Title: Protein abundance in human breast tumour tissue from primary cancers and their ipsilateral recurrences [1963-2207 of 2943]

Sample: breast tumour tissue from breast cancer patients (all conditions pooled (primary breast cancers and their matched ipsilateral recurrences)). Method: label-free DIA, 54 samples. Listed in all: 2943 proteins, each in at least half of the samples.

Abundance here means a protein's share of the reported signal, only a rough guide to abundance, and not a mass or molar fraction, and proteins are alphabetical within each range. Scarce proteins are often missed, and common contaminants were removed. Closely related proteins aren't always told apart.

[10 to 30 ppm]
AAMDC (Mth938 domain-containing protein) [Q9H7C9]
ABCD1 (ATP-binding cassette sub-family D member 1) [P33897]
ABCF3 (ATP-binding cassette sub-family F member 3) [Q9NUQ8]
ABHD10 (Palmitoyl-protein thioesterase ABHD10, mitochondrial) [Q9NUJ1]
ACSS1 (Acetyl-coenzyme A synthetase 2-like, mitochondrial) [Q9NUB1]
ADAM10 (Disintegrin and metalloproteinase domain-containing protein 10) [O14672]
AFDN (Afadin) [P55196]
AGO1 (Protein argonaute-1) [Q9UL18]
AGPS (Alkyldihydroxyacetonephosphate synthase, peroxisomal) [O00116]
ALG2 (Alpha-1,3/1,6-mannosyltransferase ALG2) [Q9H553]
APOH (Beta-2-glycoprotein 1) [P02749]
APOL1 (Apolipoprotein L1) [O14791]
ARFGAP1 (ADP-ribosylation factor GTPase-activating protein 1) [Q8N6T3]
ARFGEF2 (Brefeldin A-inhibited guanine nucleotide-exchange protein 2) [Q9Y6D5]
ARFIP2 (Arfaptin-2) [P53365]
ARHGAP18 (Rho GTPase-activating protein 18) [Q8N392]
ARHGEF2 (Rho guanine nucleotide exchange factor 2) [Q92974]
ARHGEF6 (Rho guanine nucleotide exchange factor 6) [Q15052]
ATAD3A (ATPase family AAA domain-containing protein 3A) [Q9NVI7]
ATG7 (Ubiquitin-like modifier-activating enzyme ATG7) [O95352]
B3GAT3 (Galactosylgalactosylxylosylprotein 3-beta-glucuronosyltransferase 3) [O94766]
BCKDHA (2-oxoisovalerate dehydrogenase subunit alpha, mitochondrial) [P12694]
BPHL (Serine hydrolase BPHL) [Q86WA6]
CA12 (Carbonic anhydrase 12) [O43570]
CAMK2D (Calcium/calmodulin-dependent protein kinase type II subunit delta) [Q13557]
CARHSP1 (Calcium-regulated heat-stable protein 1) [Q9Y2V2]
CASK (Peripheral plasma membrane protein CASK) [O14936]
CASP8 (Caspase-8) [Q14790]
CCDC47 (PAT complex subunit CCDC47) [Q96A33]
CD109 (CD109 antigen) [Q6YHK3]
CD163 (Scavenger receptor cysteine-rich type 1 protein M130) [Q86VB7]
CERS2 (Ceramide synthase 2) [Q96G23]
CHTOP (Chromatin target of PRMT1 protein) [Q9Y3Y2]
CLIC2 (Chloride intracellular channel protein 2) [O15247]
CPSF6 (Cleavage and polyadenylation specificity factor subunit 6) [Q16630]
CPT2 (Carnitine O-palmitoyltransferase 2, mitochondrial) [P23786]
CREG1 (Protein CREG1) [O75629]
CRNKL1 (Crooked neck-like protein 1) [Q9BZJ0]
CRTAP (Cartilage-associated protein) [O75718]
CSNK1A1 (Casein kinase I isoform alpha) [P48729]
CSRP2 (Cysteine and glycine-rich protein 2) [Q16527]
CYP1B1 (Cytochrome P450 1B1) [Q16678]
DAB2 (Disabled homolog 2) [P98082]
DCAF7 (DDB1- and CUL4-associated factor 7) [P61962]
DDAH1 (N(G),N(G)-dimethylarginine dimethylaminohydrolase 1) [O94760]
DDX18 (ATP-dependent RNA helicase DDX18) [Q9NVP1]
DPF2 (Zinc finger protein ubi-d4) [Q92785]
DRG1 (Developmentally-regulated GTP-binding protein 1) [Q9Y295]
EML4 (Echinoderm microtubule-associated protein-like 4) [Q9HC35]
ENPP1 (Ectonucleotide pyrophosphatase/phosphodiesterase family member 1) [P22413]
EPB41L3 (Band 4.1-like protein 3) [Q9Y2J2]
ERAP2 (Endoplasmic reticulum aminopeptidase 2) [Q6P179]
ERLEC1 (Endoplasmic reticulum lectin 1) [Q96DZ1]
EXOC3 (Exocyst complex component 3) [O60645]
EXOC8 (Exocyst complex component 8) [Q8IYI6]
EXOSC6 (Exosome complex component MTR3) [Q5RKV6]
F11R (Junctional adhesion molecule A) [Q9Y624]
FAF1 (FAS-associated factor 1) [Q9UNN5]
FUT8 (Alpha-(1,6)-fucosyltransferase) [Q9BYC5]
FXR1 (RNA-binding protein FXR1) [P51114]
GAK (Cyclin-G-associated kinase) [O14976]
GALE (UDP-glucose 4-epimerase) [Q14376]
GBA1 (Lysosomal acid glucosylceramidase) [P04062]
GGA2 (ADP-ribosylation factor-binding protein GGA2) [Q9UJY4]
GGH (Gamma-glutamyl hydrolase) [Q92820]
GLRX3 (Glutaredoxin-3) [O76003]
GNG10 (Guanine nucleotide-binding protein G(I)/G(S)/G(O) subunit gamma-10) [P50151]
GNL3 (Guanine nucleotide-binding protein-like 3) [Q9BVP2]
GOPC (Golgi-associated PDZ and coiled-coil motif-containing protein) [Q9HD26]
GRWD1 (Glutamate-rich WD repeat-containing protein 1) [Q9BQ67]
GSTM2 (Glutathione S-transferase Mu 2) [P28161]
HDHD3 (Haloacid dehalogenase-like hydrolase domain-containing protein 3) [Q9BSH5]
HM13 (Signal peptide peptidase) [Q8TCT9]
HMGB3 (High mobility group protein B3) [O15347]
HSPA12A (Heat shock 70 kDa protein 12A) [O43301]
IAH1 (Isoamyl acetate-hydrolyzing esterase 1 homolog) [Q2TAA2]
ICAM1 (Intercellular adhesion molecule 1) [P05362]
IFT27 (Intraflagellar transport protein 27 homolog) [Q9BW83]
IGBP1 (Immunoglobulin-binding protein 1) [P78318]
IGHV2-26 (Immunoglobulin heavy variable 2-26) [A0A0B4J1V2]
IRS2 (Insulin receptor substrate 2) [Q9Y4H2]
ITPA (Inosine triphosphate pyrophosphatase) [Q9BY32]
KIF2A (Kinesin-like protein KIF2A) [O00139]
KLC1 (Kinesin light chain 1) [Q07866]
KYAT3 (Kynurenine--oxoglutarate transaminase 3) [Q6YP21]
LACTB (Serine beta-lactamase-like protein LACTB, mitochondrial) [P83111]
LCMT1 (Leucine carboxyl methyltransferase 1) [Q9UIC8]
LIPA (Lysosomal acid lipase/cholesteryl ester hydrolase) [P38571]
LNPEP (Leucyl-cystinyl aminopeptidase) [Q9UIQ6]
LSM4 (U6 snRNA-associated Sm-like protein LSm4) [Q9Y4Z0]
LSM6 (U6 snRNA-associated Sm-like protein LSm6) [P62312]
LSS (Lanosterol synthase) [P48449]
LXN (Latexin) [Q9BS40]
MAN2A1 (Alpha-mannosidase 2) [Q16706]
MARCKS (Myristoylated alanine-rich C-kinase substrate) [P29966]
MBD2 (Methyl-CpG-binding domain protein 2) [Q9UBB5]
MCCC1 (Methylcrotonoyl-CoA carboxylase subunit alpha, mitochondrial) [Q96RQ3]
MCM3 (DNA replication licensing factor MCM3) [P25205]
MCTS1 (Malignant T-cell-amplified sequence 1) [Q9ULC4]
MEAK7 (MTOR-associated protein MEAK7) [Q6P9B6]
MESD (LRP chaperone MESD) [Q14696]
METTL26 (Methyltransferase-like 26) [Q96S19]
MGAT1 (Alpha-1,3-mannosyl-glycoprotein 2-beta-N-acetylglucosaminyltransferase) [P26572]
MIA3 (Transport and Golgi organization protein 1 homolog) [Q5JRA6]
MMGT1 (ER membrane protein complex subunit 5) [Q8N4V1]
MMUT (Methylmalonyl-CoA mutase, mitochondrial) [P22033]
MRC1 (Macrophage mannose receptor 1) [P22897]
MRI1 (Methylthioribose-1-phosphate isomerase) [Q9BV20]
MRPL21 (Large ribosomal subunit protein bL21m) [Q7Z2W9]
MRPL41 (Large ribosomal subunit protein mL41) [Q8IXM3]
MRPS16 (Small ribosomal subunit protein bS16m) [Q9Y3D3]
MVB12B (Multivesicular body subunit 12B) [Q9H7P6]
MYADM (Myeloid-associated differentiation marker) [Q96S97]
NAT10 (RNA cytidine acetyltransferase) [Q9H0A0]
NCBP1 (Nuclear cap-binding protein subunit 1) [Q09161]
NCDN (Neurochondrin) [Q9UBB6]
NCKAP1 (Nck-associated protein 1) [Q9Y2A7]
NCOA5 (Nuclear receptor coactivator 5) [Q9HCD5]
NDRG2 (Protein NDRG2) [Q9UN36]
NECAP2 (Adaptin ear-binding coat-associated protein 2) [Q9NVZ3]
NEK9 (Serine/threonine-protein kinase Nek9) [Q8TD19]
NHLRC2 (NHL repeat-containing protein 2) [Q8NBF2]
NOL11 (Nucleolar protein 11) [Q9H8H0]
NRDC (Nardilysin) [O43847]
NUBP2 (Cytosolic Fe-S cluster assembly factor NUBP2) [Q9Y5Y2]
NUCB2 (Nucleobindin-2) [P80303]
NUDT4 (Diphosphoinositol polyphosphate phosphohydrolase 2) [Q9NZJ9]
NUP133 (Nuclear pore complex protein Nup133) [Q8WUM0]
NUP160 (Nuclear pore complex protein Nup160) [Q12769]
NUP205 (Nuclear pore complex protein Nup205) [Q92621]
NUP54 (Nucleoporin p54) [Q7Z3B4]
P3H3 (Prolyl 3-hydroxylase 3) [Q8IVL6]
PALM2AKAP2 (PALM2-AKAP2 fusion protein) [Q9Y2D5]
PBDC1 (Protein PBDC1) [Q9BVG4]
PBXIP1 (Pre-B-cell leukemia transcription factor-interacting protein 1) [Q96AQ6]
PDPR (Pyruvate dehydrogenase phosphatase regulatory subunit, mitochondrial) [Q8NCN5]
PELP1 (Proline-, glutamic acid- and leucine-rich protein 1) [Q8IZL8]
PES1 (Pescadillo homolog) [O00541]
PFKFB2 (6-phosphofructo-2-kinase/fructose-2,6-bisphosphatase 2) [O60825]
PGAM2 (Phosphoglycerate mutase 2) [P15259]
PGM2L1 (Glucose 1,6-bisphosphate synthase) [Q6PCE3]
PHLDB1 (Pleckstrin homology-like domain family B member 1) [Q86UU1]
PIP4K2A (Phosphatidylinositol 5-phosphate 4-kinase type-2 alpha) [P48426]
PLOD2 (Procollagen-lysine,2-oxoglutarate 5-dioxygenase 2) [O00469]
PMM2 (Phosphomannomutase 2) [O15305]
PNPLA6 (Patatin-like phospholipase domain-containing protein 6) [Q8IY17]
POLDIP2 (Polymerase delta-interacting protein 2) [Q9Y2S7]
POLR2A (DNA-directed RNA polymerase II subunit RPB1) [P24928]
PPIC (Peptidyl-prolyl cis-trans isomerase C) [P45877]
PPID (Peptidyl-prolyl cis-trans isomerase D) [Q08752]
PPIL3 (Peptidyl-prolyl cis-trans isomerase-like 3) [Q9H2H8]
PPP2R5D (Serine/threonine-protein phosphatase 2A 56 kDa regulatory subunit delta isoform) [Q14738]
PPP6C (Serine/threonine-protein phosphatase 6 catalytic subunit) [O00743]
PREX1 (Phosphatidylinositol 3,4,5-trisphosphate-dependent Rac exchanger 1 protein) [Q8TCU6]
PRKAR2B (cAMP-dependent protein kinase type II-beta regulatory subunit) [P31323]
PSMB6 (Proteasome subunit beta type-6) [P28072]
PSMB9 (Proteasome subunit beta type-9) [P28065]
PSMD14 (26S proteasome non-ATPase regulatory subunit 14) [O00487]
PSMD8 (26S proteasome non-ATPase regulatory subunit 8) [P48556]
PSMG1 (Proteasome assembly chaperone 1) [O95456]
PTGR2 (Prostaglandin reductase 2) [Q8N8N7]
PURB (Transcriptional regulator protein Pur-beta) [Q96QR8]
PXN (Paxillin) [P49023]
QKI (KH domain-containing RNA-binding protein QKI) [Q96PU8]
RAB1A (Ras-related protein Rab-1A) [P62820]
RAB25 (Ras-related protein Rab-25) [P57735]
RAB5B (Ras-related protein Rab-5B) [P61020]
RAB8A (Ras-related protein Rab-8A) [P61006]
RANBP3 (Ran-binding protein 3) [Q9H6Z4]
RAP1GDS1 (Rap1 GTPase-GDP dissociation stimulator 1) [P52306]
RAP2B (Ras-related protein Rap-2b) [P61225]
RBM4 (RNA-binding protein 4) [Q9BWF3]
RBM47 (RNA-binding protein 47) [A0AV96]
RBPMS (RNA-binding protein with multiple splicing) [Q93062]
RDH13 (Retinol dehydrogenase 13) [Q8NBN7]
REEP5 (Receptor expression-enhancing protein 5) [Q00765]
REEP6 (Receptor expression-enhancing protein 6) [Q96HR9]
ROCK2 (Rho-associated protein kinase 2) [O75116]
RPL18A (Large ribosomal subunit protein eL20) [Q02543]
RPS27 (Small ribosomal subunit protein eS27) [P42677]
RPS6KA3 (Ribosomal protein S6 kinase alpha-3) [P51812]
RRM2B (Ribonucleoside-diphosphate reductase subunit M2 B) [Q7LG56]
RRP12 (RRP12-like protein) [Q5JTH9]
RUFY1 (RUN and FYVE domain-containing protein 1) [Q96T51]
SCYL1 (N-terminal kinase-like protein) [Q96KG9]
SEC24A (Protein transport protein Sec24A) [O95486]
SELENOF (Selenoprotein F) [O60613]
SELENOM (Selenoprotein M) [Q8WWX9]
SGTA (Small glutamine-rich tetratricopeptide repeat-containing protein alpha) [O43765]
SHPK (Sedoheptulokinase) [Q9UHJ6]
SLC12A2 (Solute carrier family 12 member 2) [P55011]
SLC1A4 (Neutral amino acid transporter A) [P43007]
SLC1A5 (Neutral amino acid transporter B(0)) [Q15758]
SMARCE1 (SWI/SNF-related matrix-associated actin-dependent regulator of chromatin subfamily E member 1) [Q969G3]
SMC3 (Structural maintenance of chromosomes protein 3) [Q9UQE7]
SMCHD1 (Structural maintenance of chromosomes flexible hinge domain-containing protein 1) [A6NHR9]
SNAP29 (Synaptosomal-associated protein 29) [O95721]
SNF8 (Vacuolar-sorting protein SNF8) [Q96H20]
SNRNP70 (U1 small nuclear ribonucleoprotein 70 kDa) [P08621]
SNRPA (U1 small nuclear ribonucleoprotein A) [P09012]
SNRPC (U1 small nuclear ribonucleoprotein C) [P09234]
SNX4 (Sorting nexin-4) [O95219]
SORBS3 (Vinexin) [O60504]
STAB1 (Stabilin-1) [Q9NY15]
STAT6 (Signal transducer and activator of transcription 6) [P42226]
STX4 (Syntaxin-4) [Q12846]
SVIL (Supervillin) [O95425]
SYAP1 (Synapse-associated protein 1) [Q96A49]
TAP2 (Antigen peptide transporter 2) [Q03519]
TARS2 (Threonine--tRNA ligase, mitochondrial) [Q9BW92]
TBL2 (Transducin beta-like protein 2) [Q9Y4P3]
TBXAS1 (Thromboxane-A synthase) [P24557]
TCIRG1 (V-type proton ATPase 116 kDa subunit a 3) [Q13488]
THYN1 (Thymocyte nuclear protein 1) [Q9P016]
TM9SF4 (Transmembrane 9 superfamily member 4) [Q92544]
TMEM214 (Transmembrane protein 214) [Q6NUQ4]
TMTC3 (Protein O-mannosyl-transferase TMTC3) [Q6ZXV5]
TOMM34 (Mitochondrial import receptor subunit TOM34) [Q15785]
TOP2B (DNA topoisomerase 2-beta) [Q02880]
TOR1A (Torsin-1A) [O14656]
TPBG (Trophoblast glycoprotein) [Q13641]
TRADD (Tumor necrosis factor receptor type 1-associated DEATH domain protein) [Q15628]
TRAPPC1 (Trafficking protein particle complex subunit 1) [Q9Y5R8]
TRAPPC4 (Trafficking protein particle complex subunit 4) [Q9Y296]
TRIP12 (E3 ubiquitin-protein ligase TRIP12) [Q14669]
TRPS1 (Zinc finger transcription factor Trps1) [Q9UHF7]
TSFM (Elongation factor Ts, mitochondrial) [P43897]
TSTD1 (Thiosulfate:glutathione sulfurtransferase) [Q8NFU3]
TXNDC12 (Thioredoxin domain-containing protein 12) [O95881]
UBE2L3 (Ubiquitin-conjugating enzyme E2 L3) [P68036]
UBE2Z (Ubiquitin-conjugating enzyme E2 Z) [Q9H832]
UBE3A (Ubiquitin-protein ligase E3A) [Q05086]
UBE3C (Ubiquitin-protein ligase E3C) [Q15386]
UBE4A (Ubiquitin conjugation factor E4 A) [Q14139]
UBL4A (Ubiquitin-like protein 4A) [P11441]
VAV2 (Guanine nucleotide exchange factor VAV2) [P52735]
VCPIP1 (Deubiquitinating protein VCPIP1) [Q96JH7]
WDR11 (WD repeat-containing protein 11) [Q9BZH6]
WDR18 (WD repeat-containing protein 18) [Q9BV38]
WDR77 (Methylosome protein WDR77) [Q9BQA1]
XPO5 (Exportin-5) [Q9HAV4]
XPOT (Exportin-T) [O43592]
XRCC1 (DNA repair protein XRCC1) [P18887]
YKT6 (Synaptobrevin homolog YKT6) [O15498]
ZPR1 (Zinc finger protein ZPR1) [O75312]